# Rattus norvegicus Protein RGD1565784 (RGD1565784)

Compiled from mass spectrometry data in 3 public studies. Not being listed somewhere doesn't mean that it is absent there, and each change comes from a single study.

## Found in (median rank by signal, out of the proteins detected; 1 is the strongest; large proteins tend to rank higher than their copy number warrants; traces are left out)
left ventricle	no. 2300 of 5400 (1 study)
right ventricle	no. 2600 of 5300 (1 study)
left atrium	no. 3300 of 5600 (1 study)
right atrium	no. 3300 of 5700 (1 study)

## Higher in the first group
colonic epithelial cells isolated from male Wistar Munich rats; bile acid diet (1% w/w, 10 days) vs control diet: 1.3× (n=5)

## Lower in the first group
neonatal rat ventricular myocytes in culture; Tbx18 transduction vs GFP transduction: 1.4× (n=5)

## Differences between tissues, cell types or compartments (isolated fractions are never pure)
heart tissue of rats; right atrium vs right ventricle: 2× lower (n=3)